**Oryza sativa Os02g0180500, Chorismate mutase [A3A3T3]**

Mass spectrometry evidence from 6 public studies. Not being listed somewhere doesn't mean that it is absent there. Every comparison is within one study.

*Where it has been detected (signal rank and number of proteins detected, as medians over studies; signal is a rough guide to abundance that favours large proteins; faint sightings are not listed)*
- cultured cells: no. 1200 of 1900 (1 study)
- shoot: no. 2100 of 4300 (1 study)
- shoot (Oryza sativa with Rhizoctonia solani): no. 2100 of 4300 (1 study)
- leaf: no. 3000 of 6800 (2 studies, 2600 to 3400)
- seed: no. 2900 of 6000 (1 study)
- seedling: no. 2500 of 4200 (1 study)

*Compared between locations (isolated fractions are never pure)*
- Oryza sativa; seed vs leaf: 4.5x higher (n=3)